# Small molecules identified in the small-intestine contents of uninfected control mice

This material is the contents of the mouse small intestine, taken from uninfected control animals in a study of Chagas disease. Chagas disease is caused by the protozoan parasite Trypanosoma cruzi, which can persist in gut tissues. Compounds were named by matching their fragment spectra to reference libraries, so the list covers only molecules that ionize well in positive mode and have library matches.

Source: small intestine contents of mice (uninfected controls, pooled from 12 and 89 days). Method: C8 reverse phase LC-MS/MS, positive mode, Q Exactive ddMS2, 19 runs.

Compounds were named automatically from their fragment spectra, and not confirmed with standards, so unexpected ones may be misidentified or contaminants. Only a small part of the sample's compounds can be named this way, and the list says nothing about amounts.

  Arginine [found in 19 of 19 runs]
  Glutamic acid [found in 19 of 19 runs]
  Glycerophosphocholine [found in 19 of 19 runs]
  Tryptophan [found in 19 of 19 runs]
  N6-Succinyladenosine [found in 18 of 19 runs]
  Cholic acid [found in 17 of 19 runs]
  Glutamine [found in 17 of 19 runs]
  gamma-Glutamylmethionine [found in 16 of 19 runs]
  N-Acetylmethionine [found in 14 of 19 runs]
  Glycyl-phenylalanine [found in 13 of 19 runs]
  Thr-Phe [found in 12 of 19 runs]
  Thymine [found in 12 of 19 runs]
  Glycocholic acid [found in 9 of 19 runs]
  Pro-Val [found in 7 of 19 runs]
  Glu-Tyr [found in 6 of 19 runs]
  Aspartic acid [found in 5 of 19 runs]
  Phenylethanolamine [found in 4 of 19 runs]
  Spermidine [found in 4 of 19 runs]
  Histidine [found in 3 of 19 runs]
  N-Formylkynurenine [found in 3 of 19 runs]
  Pantothenic acid [found in 3 of 19 runs]
  Urocanic acid [found in 3 of 19 runs]
  Val-Tyr [found in 3 of 19 runs]
  Deoxyguanosine [found in 2 of 19 runs]
  Gly-Tyr [found in 2 of 19 runs]
  Riboflavin [found in 2 of 19 runs]
  Serylphenylalanine [found in 2 of 19 runs]
  Valylphenylalanine [found in 2 of 19 runs]

Most identifications are free amino acids and short dipeptides such as glycyl-phenylalanine and Thr-Phe, consistent with digested dietary protein in the gut lumen. Cholic acid and glycocholic acid are primary bile acids delivered with bile. Riboflavin and pantothenic acid are B vitamins that are likely of dietary or microbial origin.